Title: CFL2 (Cofilin 2), Macaca fascicularis [G7PA25]

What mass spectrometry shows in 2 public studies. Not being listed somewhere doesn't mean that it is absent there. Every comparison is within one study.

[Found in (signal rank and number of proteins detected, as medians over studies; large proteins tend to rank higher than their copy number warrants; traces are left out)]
• spinal cord | rank 500 of 5200 (1 study)
• cerebral cortex | rank 920 of 5300 (1 study)

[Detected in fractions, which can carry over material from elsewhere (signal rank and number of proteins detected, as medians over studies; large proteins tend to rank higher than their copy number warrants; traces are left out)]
• cerebral cortex, synaptosomes | rank 300 of 7900 (1 study)